rpc40 DNA-directed RNA polymerases I and III subunit RPAC1 in Schizosaccharomyces pombe

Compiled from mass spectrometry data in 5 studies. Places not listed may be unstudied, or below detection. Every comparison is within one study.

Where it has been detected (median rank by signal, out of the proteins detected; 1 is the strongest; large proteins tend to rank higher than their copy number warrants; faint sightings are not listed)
* cultured cells; #760 of 2400 (3 studies, 690 to 820)

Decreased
* phosphate-free medium for 4 h vs before starvation — Schizosaccharomyces pombe whole-cell lysates — 1.5×
* phosphate-free medium for 8 h vs before starvation — Schizosaccharomyces pombe whole-cell lysates — 2×
* phosphate-free medium for 12 h vs before starvation — Schizosaccharomyces pombe whole-cell lysates — 2.2×
* phosphate-free medium for 24 h vs before starvation — Schizosaccharomyces pombe whole-cell lysates — 2.4×

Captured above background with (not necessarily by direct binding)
* GFP-CENP-A (Cnp1) pull-down vs untagged control — anti-GFP pull-downs of MNase-solubilized chromatin from fission yeast cells — 12× (n=4)